**Voltage-dependent calcium channel subunit alpha-2/delta-1 (Cacna2d1) in Mus musculus**

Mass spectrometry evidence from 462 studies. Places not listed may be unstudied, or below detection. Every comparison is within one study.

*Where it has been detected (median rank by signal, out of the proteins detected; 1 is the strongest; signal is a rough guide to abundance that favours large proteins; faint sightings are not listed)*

- plantaris muscle: #39 of 300 (1 study)
- superior mesenteric artery: #140 of 2400 (1 study)
- muscle: #170 of 3500 (3 studies, 130 to 180)
- mesangial cells: #170 of 3500 (1 study)
- diaphragm: #250 of 6100 (1 study)
- rectus femoris muscle: #180 of 2700 (1 study)
- quadriceps muscle: #200 of 3100 (3 studies, 83 to 330)
- extensor digitorum longus muscle: #220 of 3400 (2 studies, 130 to 310)
- skeletal muscle: #210 of 3000 (18 studies, middle half 140 to 290)
- triceps brachii muscle: #180 of 2000 (1 study)
- prefrontal cortex: #330 of 5600 (4 studies, 74 to 400)
- heart infarct border zone: #270 of 2900 (1 study)
- primary neurons: #490 of 9200 (1 study)
- gastrocnemius muscle: #260 of 2300 (8 studies, middle half 200 to 280)
- medial prefrontal cortex: #270 of 2400 (1 study)
- tibialis anterior muscle: #240 of 1900 (4 studies, 210 to 250)
- cerebrospinal fluid: #160 of 900 (8 studies, middle half 150 to 210)
- ventral tegmental area: #310 of 3200 (1 study)
- flexor digitorum brevis muscle: #230 of 1700 (1 study)
- skeletal muscle fibers: #240 of 1500 (3 studies, 220 to 460)
- thalamus: #480 of 5200 (2 studies, 340 to 610)
- cerebral cortex: #490 of 4400 (16 studies, middle half 340 to 800)
- aorta: #390 of 2800 (6 studies, 300 to 660)
- thoracic aorta: #500 of 4400 (2 studies, 460 to 550)
- aortic root: #380 of 2400 (1 study)
- olfactory bulb: #470 of 3600 (3 studies, 310 to 790)
- frontal cortex: #510 of 4200 (3 studies, 260 to 730)
- dentate gyrus: #490 of 3800 (2 studies, 360 to 620)
- striatum: #570 of 4900 (10 studies, middle half 420 to 1100)
- blood myeloid cells: #650 of 6000 (1 study)
- middle cerebral artery: #280 of 1100 (1 study)
- hippocampus: #580 of 4100 (47 studies, middle half 460 to 820)
- lung tumor: #640 of 4400 (1 study)
- glomeruli: #970 of 9700 (1 study)
- brain: #650 of 4400 (45 studies, middle half 440 to 920)
- corpus callosum: #710 of 5100 (2 studies, 490 to 930)
- hypothalamus: #710 of 5000 (8 studies, middle half 460 to 770)
- cardiomyocytes: #440 of 1800 (3 studies, 420 to 580)
- muscle-tendon junction: #600 of 3400 (1 study)
- soleus muscle: #590 of 2700 (9 studies, middle half 310 to 640)
- MIN6 cells: #1100 of 8300 (1 study)
- mixed forebrain culture: #670 of 3300 (1 study)
- right ventricle: #800 of 4800 (4 studies, 740 to 1500)
- medial forebrain bundle: #480 of 1500 (1 study)
- heart left ventricle: #700 of 3200 (6 studies, 340 to 920)
- intestinal smooth muscle: #400 of 960 (1 study)
- cortex: #750 of 3400 (4 studies, 390 to 1400)
- hippocampal slice culture: #540 of 1800 (1 study)
- muscle stem cells: #990 of 5900 (2 studies, 980 to 1000)
- left ventricle: #910 of 4700 (6 studies, 580 to 1700)
- cortical neurons: #970 of 5200 (8 studies, middle half 520 to 1300)
- C2C12 myotubes: #1000 of 5400 (2 studies, 790 to 1200)
- fibroblasts: #1200 of 7900 (1 study)
- motor cortex: #640 of 2100 (1 study)
- heart: #830 of 3400 (33 studies, middle half 550 to 1100)
- hippocampal neurons: #1200 of 7300 (2 studies, 1200 to 1300)
- caudate putamen: #550 of 1500 (1 study)
- subcutaneous adipose tissue: #1400 of 8700 (1 study)
- nucleus accumbens: #610 of 1700 (4 studies, 520 to 1300)
- cortico-hippocampal neurons: #920 of 3800 (1 study)
- cortical neurons (Mus musculus with West Nile virus): #1100 of 4800 (1 study)
- forebrain excitatory neurons: #1100 of 4700 (1 study)
- aortic arch: #690 of 1900 (2 studies, 300 to 1100)
- brainstem: #1100 of 5000 (2 studies, 790 to 1400)
- neuroblastoma tumor: #1400 of 8200 (2 studies, 1400 to 1500)
- glomerulus: #1200 of 6100 (5 studies, 900 to 2800)
- forebrain: #1100 of 4700 (2 studies, 560 to 1600)
- cultured hippocampal neurons: #1100 of 4400 (1 study)
- kidney glomerulus: #1500 of 8800 (1 study)
- C2C12 cells: #1400 of 7200 (1 study)
- large intestine: #1500 of 7300 (1 study)
- left atrium: #1300 of 5300 (2 studies, 1200 to 1400)
- circle of Willis: #1200 of 4000 (1 study)
- right atrium: #1400 of 5500 (2 studies, 1200 to 1500)
- ventral mesencephalon: #720 of 1500 (1 study)
- cerebellum: #1400 of 5500 (9 studies, middle half 990 to 1800)
- small mesenteric artery: #640 of 1100 (1 study)
- Purkinje cells: #1000 of 2600 (1 study)
- neural retina: #1600 of 6200 (2 studies, 1400 to 1700)
- dentate gyrus granule cell layer: #1200 of 3700 (1 study)
- stomach: #1800 of 7700 (3 studies, 1300 to 2300)
- testis: #2000 of 9600 (2 studies, 900 to 3200)
- visceral adipose tissue: #1900 of 8700 (1 study)
- tendon: #1100 of 3000 (2 studies, 800 to 1500)
- calvaria: #1400 of 4600 (1 study)
- embryo head: #1800 of 7400 (1 study)
- intestine: #1900 of 7600 (3 studies, 1400 to 2500)
- lung: #1600 of 5700 (16 studies, middle half 1200 to 1900)
- cardiac outflow tract: #1700 of 6200 (1 study)
- jejunum: #2000 of 7600 (2 studies, 1000 to 3000)
- spinal cord: #1300 of 3300 (5 studies, 670 to 2300)
- dorsal root ganglion: #2100 of 7900 (3 studies, 360 to 2400)
- sciatic nerve: #1900 of 6400 (5 studies, 1300 to 2700)
- Y1 cells: #1400 of 3400 (1 study)
- hippocampal CA pyramidal cell layer: #1500 of 3800 (1 study)
- pancreatic islets: #2100 of 7200 (4 studies, 1800 to 2200)
- retina: #1700 of 4500 (11 studies, middle half 1500 to 2200)
- back skin dermis: #1100 of 1900 (1 study)
- cerebral microvessels: #1300 of 2300 (1 study)
- cecal submucosal edema: #1200 of 2100 (1 study)
- ovary: #2300 of 6900 (2 studies, 1700 to 2800)
- lung fibroblasts: #2400 of 7100 (1 study)
- midbrain: #2000 of 5100 (1 study)
- cortical cultures: #1900 of 4200 (1 study)
- colon: #1700 of 3300 (10 studies, middle half 1200 to 2200)
- skin fibroblasts: #2100 of 5400 (1 study)
- cortical cultures (Mus musculus with Human alphaherpesvirus 1): #1900 of 4100 (1 study)
- ear dermis: #1300 of 2000 (1 study)
- embryonic cerebral cortex: #2400 of 6200 (2 studies, 1900 to 2900)
- podocytes: #2700 of 7400 (1 study)
- brown adipose tissue: #2300 of 5300 (6 studies, 1500 to 3700)
- spleen: #2700 of 7400 (6 studies, 950 to 4200)
- colon (Mus musculus with Citrobacter rodentium): #2200 of 4700 (1 study)
- embryonic fibroblasts: #2600 of 6500 (12 studies, middle half 2200 to 3400)
- forepaw: #1900 of 3500 (1 study)
- mammary xenograft tumor (Homo sapiens with Mus musculus): #3000 of 8100 (1 study)
- primary myoblasts: #2400 of 5000 (2 studies, 2000 to 2700)
- gonadal adipose tissue: #2700 of 6400 (1 study)
- subcutaneous white adipose tissue: #2600 of 6100 (3 studies, 2500 to 3500)
- cecum: #2200 of 4200 (1 study)
- neocortex: #2500 of 5100 (1 study)
- back skin: #2100 of 3600 (1 study)
- calvarial osteoblasts: #2400 of 4800 (1 study)
- spinal cord stem cell cultures: #3200 of 7700 (1 study)
- granulosa cells: #2100 of 3200 (1 study)
- microglia: #3300 of 8000 (2 studies, 2600 to 4000)
- astrocytes: #3100 of 6800 (2 studies, 2800 to 3300)
- 3T3-L1 adipocytes: #2100 of 3000 (1 study)
- nucleus pulposus: #2500 of 4300 (1 study)
- tenocytes: #3000 of 6200 (1 study)
- NCU10K cells: #2400 of 3600 (1 study)
- epididymal white adipose tissue: #3300 of 6700 (2 studies, 3000 to 3700)
- kidney: #3200 of 6300 (12 studies, middle half 2600 to 3700)
- hippocampal graft (Homo sapiens with Mus musculus): #3600 of 7600 (1 study)
- pelvis: #3200 of 6100 (1 study)
- liver: #3600 of 7300 (11 studies, middle half 2700 to 4600)
- gonadal white adipocytes: #3700 of 7600 (1 study)
- sperm: #2800 of 4200 (1 study)
- small intestine: #3600 of 6900 (1 study)
- posterior presomitic mesoderm: #4000 of 7800 (1 study)
- proximal colon: #3500 of 5900 (1 study)
- bone marrow: #3600 of 6200 (3 studies, 1800 to 5600)
- skin: #3400 of 5400 (2 studies, 1600 to 5100)
- pericytes: #3300 of 5000 (1 study)
- distal colon: #3800 of 6000 (1 study)
- brain endothelial cells: #4200 of 7200 (1 study)
- pancreas: #4500 of 7900 (1 study)
- ileum: #3900 of 6100 (1 study)
- forearm bone: #4100 of 6400 (1 study)
- splenic red pulp macrophages: #4100 of 6400 (1 study)
- NIH-3T3 cells: #4100 of 6200 (2 studies, 3800 to 4400)
- adipose tissue: #4300 of 6500 (1 study)
- cortical astrocytes: #4300 of 6500 (1 study)
- cultured microglia: #4800 of 7000 (1 study)
- anterior presomitic mesoderm: #5000 of 7500 (1 study)
- somites: #5200 of 7500 (1 study)

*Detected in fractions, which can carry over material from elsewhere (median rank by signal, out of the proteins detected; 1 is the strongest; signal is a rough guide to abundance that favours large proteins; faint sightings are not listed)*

- gastrocnemius muscle, soluble fraction: #48 of 4300 (1 study)
- skeletal muscle, integral membranes: #28 of 1100 (1 study)
- triceps brachii muscle, soluble fraction: #34 of 720 (1 study)
- forebrain, integral membranes: #97 of 1900 (1 study)
- cerebral cortex, synaptoneurosomes: #180 of 5500 (2 studies, 76 to 290)
- hippocampus, autophagic vesicles: #110 of 1800 (1 study)
- urinary bladder, integral membranes: #130 of 1800 (1 study)
- brain, synaptoneurosomes: #210 of 4300 (1 study)
- skeletal muscle, soluble fraction: #190 of 3100 (1 study)
- hippocampus, FACS-sorted mossy fiber synaptosomes: #180 of 2400 (1 study)
- skeletal muscle, myofibrillar fraction: #130 of 1100 (1 study)
- brain, synaptic vesicles: #240 of 3100 (1 study)
- embryonic fibroblasts, cell surface: #100 of 570 (1 study)
- prefrontal cortex, synaptic membranes: #240 of 3100 (1 study)
- lung, extracellular vesicles: #230 of 2600 (1 study)
- hippocampus, synaptic membranes: #250 of 2900 (1 study)
- brain, membranes: #300 of 3900 (3 studies, 200 to 550)
- cerebral cortex, synaptic membranes: #180 of 1100 (1 study)
- brain, synaptosomes: #230 of 1800 (1 study)
- triceps brachii muscle, myofibrillar fraction: #120 of 460 (1 study)
- hippocampus, synaptosomes: #340 of 3900 (6 studies, 190 to 680)
- striatum synaptosomes, synaptosomes: #280 of 2500 (1 study)
- cerebral cortex, synaptosomes: #440 of 6400 (2 studies, 210 to 670)
- skeletal muscle, mitochondria: #180 of 1000 (1 study)
- brain, extracellular vesicles: #230 of 1700 (4 studies, 92 to 680)
- spinal cord, insoluble fraction: #350 of 3800 (1 study)
- cortical neuron neurites, neurites: #420 of 4500 (1 study)
- prostate dorsolateral lobe, extracellular matrix: #220 of 1200 (1 study)
- heart, integral membranes: #210 of 1100 (1 study)
- hippocampus, P2 membrane fraction: #360 of 2900 (1 study)
- synaptosomes: #340 of 2300 (2 studies, 330 to 350)
- striatum, extracellular vesicles: #220 of 790 (1 study)
- striatum, synaptic membranes: #410 of 2700 (2 studies, 340 to 470)
- striatum, synaptosomes: #520 of 4300 (2 studies, 220 to 820)
- heart, membranes: #510 of 3800 (2 studies, 300 to 720)
- brain, myelin: #300 of 1000 (1 study)
- brain, mitochondria: #480 of 2700 (2 studies, 470 to 500)
- skeletal muscle, cytosol: #380 of 1500 (1 study)
- spleen, integral membranes: #470 of 2200 (1 study)
- C2C12 cells, nucleus: #780 of 5800 (1 study)
- lung, integral membranes: #480 of 2200 (1 study)
- inferior colliculus, synaptosome-enriched P2 fraction: #750 of 4700 (1 study)
- frontal cortex, synaptosomes: #580 of 2800 (1 study)
- cortical neuron soma, soma: #870 of 5800 (1 study)
- cerebral cortex, synaptic fraction: #480 of 1700 (1 study)
- heart left ventricle, soluble fraction: #760 of 3800 (1 study)
- SCLC cells, extracellular vesicles: #610 of 2300 (1 study)
- primary myoblasts, cytoplasm: #830 of 3800 (1 study)
- lung, nuclear extract: #1200 of 7400 (1 study)
- mesothelial cells, membranes: #1100 of 6000 (1 study)
- retina, membranes: #900 of 4200 (1 study)
- cerebral cortex, cytosol: #1400 of 8200 (1 study)
- hippocampus, cytosol: #1900 of 7800 (1 study)

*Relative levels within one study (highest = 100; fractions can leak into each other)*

- right ventricle 100, left ventricle 90, left atrium 32, right atrium 28
- mesangial cells 100, podocytes 1, glomerular endothelial cells 1
- brain 100, kidney 21, liver 13
- intestinal smooth muscle 100, intestinal crypt (Paneth cell-enriched) 14, intestinal villus 5
- cerebral cortex 100, hippocampus 73, cerebellum 45
- brain 100, liver 22, kidney 19
- skeletal muscle 100, brain 46, heart 21, stomach 17, down to bone marrow 4
- dorsal spinal cord 100, sciatic nerve 73, dorsal root ganglion 53, paw skin 33
- frontal cortex 100, hippocampus 89, olfactory bulb 81, striatum 71, down to cerebellum 25

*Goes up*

- Zbed6 knockout vs wild type — C2C12 mouse myoblast cells — 1.7-fold
- CYLD-deficient vs wild-type, day 3 of reprogramming — mouse embryonic fibroblasts and early iPSC colonies during reprogramming with Yamanaka factors — 1.6-fold (n=3)
- CYLD-deficient vs wild-type, day 4 of reprogramming — mouse embryonic fibroblasts and early iPSC colonies during reprogramming with Yamanaka factors — 1.6-fold (n=3)
- unilateral ureteral obstruction vs sham operation — kidney of adult mice — quantified only in UUO (n=5)
- day 21 vs day 7 of osteogenic differentiation — matrix vesicles isolated from extracellular matrix of MC3T3-E1 mouse osteoblast cultures — 1.4-fold (n=3)
- E15.5 vs E14 — neocortex lysate of CD-1 mice — 2.2-fold (n=3)
- E17 vs E15.5 — polysome fraction from neocortex of CD-1 mice — 1.8-fold (n=3)
- ERK inhibitor (24 h) vs DMSO — primary myoblasts isolated from mouse gastrocnemius muscle and expanded in culture — 2.6-fold (n=3)
- spared nerve injury vs sham surgery, 7 days after — sciatic nerve of 12-week-old female mice — 1.9-fold (n=6)
- spared nerve injury vs sham surgery, 14 days after — sciatic nerve of 4-week-old female mice — 1.8-fold (n=5)
- spared nerve injury vs sham surgery, 7 days after — sciatic nerve of 12-week-old male mice — 2.2-fold (n=6)
- spared nerve injury vs sham surgery, 7 days after — sciatic nerve of 4-week-old male mice — 2.2-fold (n=6)
- spared nerve injury vs sham surgery, 14 days after — sciatic nerve of 4-week-old male mice — 1.9-fold (n=6)
- 4 weeks vs 1 week of age — spleen of C57BL/6J mice — 2-fold (n=10)

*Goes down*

- obese vs lean mice, ultracentrifugation-isolated AdEVs — adipocyte-derived extracellular vesicles from epididymal white adipose tissue of male C57BL/6J mice, isolated by ultracentrifugation — 1.7-fold (n=4)
- angiotensin II infusion vs saline — aorta segments of adult male Apoe-/- mice — 1.6-fold (n=48)
- angiotensin II infusion vs saline — aorta segments of adult male Ldlr-/- mice — 1.9-fold (n=48)
- high-fat diet vs regular chow diet, 6 months — aorta of Ldlr-deficient mice — 1.7-fold (n=4)
- insulin glargine vs vehicle, in Atm knockout — cerebellum of adult mice — 2-fold (n=3)
- 18 months vs 3 months of age, A30P transgenic — cerebrospinal fluid of mice — 1.8-fold (n=6)
- Bud23 knockout (Mck-Cre) vs Cre-negative littermate control — hearts of 26-day-old Bud23 fl/fl mice — 1.5-fold (n=3)
- heterozygous Chchd10 mutant knock-in vs wild type — heart tissue of mice — 2.1-fold (n=4)
- cardiac-specific Cox10 knockout vs wild type — heart of young mice — 1.9-fold (n=5)
- AAV wild-type Rbm20 vs PBS, in wild-type mice — hearts of mice — 1.4-fold (n=4)
- Rbm20-R636Q homozygous (DCM) vs wild type, both given PBS — hearts of mice — 1.4-fold (n=4)
- Rbm20 P635L knock-in vs wild type — NP-40 soluble fraction of left ventricles of 14-17 week old mice — 1.5-fold (n=6)
- Rbm20 R636Q knock-in vs wild type — NP-40 soluble fraction of left ventricles of 14-17 week old mice — 1.7-fold (n=6)
- wild-type Citrobacter rodentium infection vs uninfected — intestinal epithelial cells isolated from the colon of mice — 1.6-fold (n=2)
- 450 mOsm/l medium vs 350 mOsm/l control, both at 37 °C — quiescent primary lung fibroblasts from mice, grown to confluence in culture — 1.5-fold (n=2)
- 4F mini-oocytes (day 21) vs in vivo fully grown oocytes — oocyte-like cells (mini-oocytes) induced in culture from mouse embryonic stem cells vs fully grown oocytes collected from ovaries of mice — quantified only in In vivo oocytes (n=3)
- 8F mini-oocytes (day 21) vs in vivo fully grown oocytes — oocyte-like cells (mini-oocytes) induced in culture from mouse embryonic stem cells vs fully grown oocytes collected from ovaries of mice — quantified only in In vivo oocytes (n=3)
- 24 h 2D culture of primary hepatocytes vs whole liver — primary hepatocytes isolated from liver of adult male C57BL/6NTac mice and 2D-cultured vs liver of adult male C57BL/6NTac mice — quantified only in Liver (n=8)
- Mfn2 knockout vs control, at 8 weeks — YFP-high sorted Purkinje neurons of mice — 2-fold (n=3)
- Pkp2 conditional knockout vs control — right ventricle of mice — 1.4-fold (n=5)
- chronic hypoxia vs standard chow diet (normoxia) — right ventricle of adult mice — 1.7-fold (n=4)
- zygotene vs leptotene spermatocytes — sorted male germ cells from mouse testis — 1.6-fold (n=3)
- early diplotene vs late pachytene spermatocytes — sorted male germ cells from mouse testis — quantified only in Late pachytene (n=3)
- smooth muscle-specific LRP1 knockout vs wild type — superior mesenteric artery of 14-week-old mice — 3.8-fold (n=4)

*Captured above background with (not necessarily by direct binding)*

- light irradiation (50 mA) vs no light — biotin-labeled proteins enriched from mouse cerebellum after in vivo photo-proximity labeling with GRID2 nanobody Nb381-DBF and labeling reagent 1 — 2-fold (n=2)
- light irradiation (100 mA) vs no light — biotin-labeled proteins enriched from mouse cerebellum after in vivo photo-proximity labeling with GRID2 nanobody Nb381-DBF and labeling reagent 2 — quantified only in light 100 mA (n=2)
- light irradiation (50 mA) vs 0 mA — biotin-labeled proteins enriched from mouse cerebellum after in vivo photo-proximity labeling with GRID2 nanobody Nb381-DBF and labeling reagent 2 — quantified only in light 50 mA (n=2)
- light irradiation (100 mA) vs no light — biotin-labeled proteins enriched from mouse cerebellum after in vivo photo-proximity labeling with GRID2 nanobody Nb381-DBF and labeling reagent 3 (Hyd-PEG4-dBt) — 2.6-fold (n=2); this study has 2 more such comparisons
- anti-IgLON5 antibody-induced IgLON5 cluster proximity labeling vs control IgG labeling — primary hippocampal neurons from wild-type neonatal mice cultured to DIV12, biotinylated by antibody-guided proximity labeling — 11-fold (n=4)

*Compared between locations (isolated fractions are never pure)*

- brain capillary fraction vs whole brain lysate — Mus musculus — 4.2-fold lower (n=4)
- isolated brain endothelial cells vs full brain tissue — Mus musculus — 6.4-fold lower (n=4)
- cerebellum vs hippocampus, males — Mus musculus synaptic membranes — 3.7-fold lower (n=4)
- cerebellum vs frontal cortex — Mus musculus — 4-fold lower (n=8)
- dorsal spinal cord vs dorsal root ganglia — Mus musculus — 1.9-fold higher (n=6)
- crypt region (Paneth cell-enriched) vs smooth muscle — laser-capture microdissected regions of mouse small intestine — 6.8-fold lower (n=3)
- kidney vs brain — Mus musculus — 4.7-fold lower (n=2)
- kidney vs brain — Mus musculus — 5.3-fold lower (n=2)
- left atrium vs left ventricle — heart tissue of mice — 2.5-fold lower (n=3)
- liver vs brain — Mus musculus — 7.8-fold lower (n=2)
- liver vs brain — Mus musculus — 4.5-fold lower (n=2)
- mesangial cells vs endothelial cells — Mus musculus — 160-fold higher (n=5)
- right atrium vs right ventricle — heart tissue of mice — 3.4-fold lower (n=3)
- type IIb vs type I fibers — myosin-heavy-chain-immunolabeled, laser-microdissected skeletal muscle fibers from soleus and tibialis anterior of wild-type mice — 2.8-fold higher (n=15)
- type IIx vs type IIb fibers — myosin-heavy-chain-immunolabeled, laser-microdissected skeletal muscle fibers from soleus and tibialis anterior of wild-type mice — 1.6-fold lower (n=13)